Title: H1.2 linker histone, cluster member (H1-2), Macaca fascicularis [G7P2L7]

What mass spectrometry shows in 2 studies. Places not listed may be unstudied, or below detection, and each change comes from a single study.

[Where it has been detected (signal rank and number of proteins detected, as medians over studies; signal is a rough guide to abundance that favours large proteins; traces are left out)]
• spinal cord: #190 of 5200 (1 study)
• cerebral cortex: #270 of 5300 (1 study)

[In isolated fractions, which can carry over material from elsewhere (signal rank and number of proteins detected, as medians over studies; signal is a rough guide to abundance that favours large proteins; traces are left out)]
• cerebral cortex, synaptosomes: #610 of 7900 (1 study)